F-actin-capping protein subunit alpha-1 (CAPZA1) in Macaca fascicularis

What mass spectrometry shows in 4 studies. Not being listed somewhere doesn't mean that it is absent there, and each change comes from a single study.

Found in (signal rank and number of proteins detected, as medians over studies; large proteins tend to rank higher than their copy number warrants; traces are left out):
- cerebral cortex	#640 of 5300 (1 study)
- spinal cord	#650 of 5200 (1 study)
- liver	#610 of 4300 (1 study)
- sperm	#910 of 1500 (1 study)

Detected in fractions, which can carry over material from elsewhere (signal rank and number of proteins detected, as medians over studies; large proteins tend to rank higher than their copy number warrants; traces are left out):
- cerebral cortex, synaptosomes	#870 of 7900 (1 study)